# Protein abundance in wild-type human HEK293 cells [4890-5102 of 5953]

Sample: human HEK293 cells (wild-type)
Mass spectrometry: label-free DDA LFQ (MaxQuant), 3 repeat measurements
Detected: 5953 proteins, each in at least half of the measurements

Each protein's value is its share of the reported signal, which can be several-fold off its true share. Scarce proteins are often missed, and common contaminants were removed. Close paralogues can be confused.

rank	gene	amount (ppm)	detected in
4890	WDR83	11	3/3
4891	ULK3	11	3/3
4892	SRBD1	11	3/3
4893	ZFP30	11	3/3
4894	MICAL3	11	3/3
4895	MYL1/MYL3	11	2/3
4896	NRSN2	11	2/3
4897	EXT2	11	3/3
4898	ARID3A	11	3/3
4899	PHC3	11	3/3
4900	BUD23	11	3/3
4901	TRMU	11	3/3
4902	POU2F1	11	2/3
4903	TRIM32	11	3/3
4904	MCUB	11	3/3
4905	PNISR	11	2/3
4906	CBL	11	3/3
4907	OPA3	11	3/3
4908	SLC2A3/SLC2A14	11	3/3
4909	SLC35E1	11	3/3
4910	TGOLN2	11	3/3
4911	GALNT1	11	3/3
4912	FAM118A	11	2/3
4913	NT5DC3	11	3/3
4914	GPX8	11	2/3
4915	VANGL2	11	2/3
4916	KLHL15	11	3/3
4917	LZTS2	11	3/3
4918	BMPR2	11	3/3
4919	ERBIN	11	3/3
4920	KDM1B	11	3/3
4921	KIAA1671	11	3/3
4922	STEAP2	11	3/3
4923	FNBP1L	11	3/3
4924	TMED8	11	3/3
4925	EEFSEC	11	3/3
4926	CAND2	11	3/3
4927	SV2A	11	2/3
4928	NEMF	11	2/3
4929	SLC12A7	11	3/3
4930	EPN2	11	3/3
4931	GUF1	11	3/3
4932	HERC4	11	3/3
4933	OSTM1	11	3/3
4934	COL14A1	11	3/3
4935	RBPMS	11	3/3
4936	SETD7	11	3/3
4937	PHLDB1	11	2/3
4938	GPALPP1	11	3/3
4939	MGMT	11	3/3
4940	ZMIZ1/ZMIZ2	11	3/3
4941	C2CD5	11	3/3
4942	MTERF3	11	3/3
4943	ZNF644	11	3/3
4944	SORBS3	11	3/3
4945	SEPHS2	10	3/3
4946	NFRKB	10	3/3
4947	SPATS2	10	3/3
4948	DROSHA	10	3/3
4949	TADA3	10	3/3
4950	ZNF771	10	3/3
4951	IQGAP3	10	3/3
4952	TOP3A	10	3/3
4953	CENPM	10	2/3
4954	DUS2	10	3/3
4955	ARMCX3	10	3/3
4956	IL6ST	10	3/3
4957	WASH3P/WASH2P/WASHC1	10	3/3
4958	PEX6	10	3/3
4959	CEBPA	10	3/3
4960	PTRH1	10	3/3
4961	FAM118B	10	3/3
4962	ZKSCAN8	10	3/3
4963	MFAP3	10	3/3
4964	PIP4K2B	10	3/3
4965	PPIP5K2	10	3/3
4966	MAL2	10	2/3
4967	ATAD2B	10	3/3
4968	FAM98C	10	3/3
4969	OTUD5	10	2/3
4970	ACP6	10	3/3
4971	SMAD3	10	3/3
4972	RNF128	10	3/3
4973	SLC11A2	10	3/3
4974	EOGT	10	3/3
4975	THADA	10	3/3
4976	NSL1	10	3/3
4977	EDIL3	10	3/3
4978	OBSL1	10	3/3
4979	KYAT1	10	3/3
4980	HERPUD2	10	3/3
4981	TP53I11	10	2/3
4982	PCYOX1L	10	2/3
4983	BLOC1S5	10	2/3
4984	POLR3B	10	3/3
4985	KLHL13/KLHL9	10	2/3
4986	XIAP	10	3/3
4987	ROBO1	10	2/3
4988	KIF20B	10	3/3
4989	TAF7	10	3/3
4990	MTX3	10	3/3
4991	CD99L2	10	2/3
4992	PCF11	10	3/3
4993	NOM1	10	3/3
4994	GRID2	10	2/3
4995	VPS50	10	3/3
4996	GSTZ1	10	3/3
4997	CLCN3	10	3/3
4998	PRKD2	10	3/3
4999	USP33	10	3/3
5000	ZNF668	10	2/3
5001	NCK2	10	2/3
5002	CRELD1	10	3/3
5003	AGPAT5	10	3/3
5004	ETNK1	10	3/3
5005	RANBP6	10	3/3
5006	CAMK1D	10	3/3
5007	TRIOBP	10	3/3
5008	EMC9	10	3/3
5009	TAF8	10	3/3
5010	UPF2	10	3/3
5011	ATG7	10	3/3
5012	CASP2	10	2/3
5013	STK3	10	3/3
5014	NRCAM	10	3/3
5015	IFNGR2	9.9	2/3
5016	VPS37B	9.9	3/3
5017	HTATIP2	9.9	3/3
5018	ITGA4	9.9	3/3
5019	MED10	9.9	3/3
5020	USP48	9.9	2/3
5021	GAMT	9.9	3/3
5022	MAP2K6	9.9	3/3
5023	ABAT	9.9	3/3
5024	LRRC8C	9.9	2/3
5025	VMA22	9.9	3/3
5026	TLK2	9.8	3/3
5027	RAB33B	9.8	3/3
5028	FBXO28	9.8	3/3
5029	CNOT6/CNOT6L	9.8	3/3
5030	PTK2	9.8	3/3
5031	CASP8AP2	9.8	2/3
5032	PEDS1	9.8	2/3
5033	HS6ST2	9.7	3/3
5034	PDCD2	9.7	3/3
5035	AS3MT	9.7	3/3
5036	TSR2	9.7	2/3
5037	OSBPL6	9.7	3/3
5038	JADE3	9.7	3/3
5039	PIR	9.7	3/3
5040	ING4	9.7	2/3
5041	ATP7A	9.7	3/3
5042	PSMD5	9.7	3/3
5043	NUS1	9.7	3/3
5044	HELZ	9.6	3/3
5045	CCDC88A	9.6	3/3
5046	EIPR1	9.6	3/3
5047	DHRS13	9.6	3/3
5048	AGRN	9.6	3/3
5049	ASB6	9.6	2/3
5050	FNTB	9.6	2/3
5051	MED9	9.6	2/3
5052	MAP7D3	9.6	3/3
5053	H1-6	9.6	3/3
5054	SALL2	9.6	3/3
5055	ACY1	9.6	2/3
5056	MAEA	9.6	3/3
5057	PCDHGC3	9.6	2/3
5058	ARSA	9.5	3/3
5059	SLC25A15	9.5	3/3
5060	MGAT1	9.5	3/3
5061	IVNS1ABP	9.5	3/3
5062	NCEH1	9.5	3/3
5063	UACA	9.5	3/3
5064	RNF220	9.5	3/3
5065	GSTM2	9.5	3/3
5066	ARID3B	9.5	3/3
5067	DIAPH3	9.5	3/3
5068	IGSF3	9.5	3/3
5069	ZFYVE9	9.5	3/3
5070	CDC20	9.4	3/3
5071	NEDD4	9.4	3/3
5072	RICTOR	9.4	3/3
5073	PACC1	9.4	2/3
5074	CDS1	9.4	3/3
5075	TAOK2	9.4	3/3
5076	NOA1	9.4	3/3
5077	DYRK1A	9.4	2/3
5078	SREK1IP1	9.4	3/3
5079	PLXNA2	9.3	3/3
5080	ERCC6L	9.3	3/3
5081	DDX59	9.3	3/3
5082	F8A1	9.3	3/3
5083	OARD1	9.3	3/3
5084	AVL9	9.3	3/3
5085	L3MBTL2	9.3	2/3
5086	CPNE8	9.3	2/3
5087	EHBP1	9.3	3/3
5088	B4GALT5	9.3	3/3
5089	METTL15	9.2	2/3
5090	ERAP1	9.2	3/3
5091	DFFB	9.2	3/3
5092	MED21	9.2	3/3
5093	CLK2	9.2	2/3
5094	CXXC1	9.2	2/3
5095	TOM1L1	9.2	2/3
5096	MNT	9.2	3/3
5097	CRYBG3	9.2	2/3
5098	BCAS3	9.2	3/3
5099	FARP2	9.2	3/3
5100	EDRF1	9.2	3/3
5101	GOLGA5	9.2	3/3
5102	CDC42EP1	9.2	3/3